Chaetomium thermophilum CTHT_0017020 Cleavage and polyadenylation specificity factor subunit 2

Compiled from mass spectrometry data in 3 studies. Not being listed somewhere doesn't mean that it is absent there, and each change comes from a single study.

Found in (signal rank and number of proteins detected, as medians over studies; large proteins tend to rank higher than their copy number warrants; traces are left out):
mycelium — #880 of 3700 (1 study)
cultured cells — #1600 of 5000 (1 study)

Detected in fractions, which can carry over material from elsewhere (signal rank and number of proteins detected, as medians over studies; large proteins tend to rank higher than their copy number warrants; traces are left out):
cultured cells, high-molecular-weight SEC fractions — #760 of 3000 (1 study)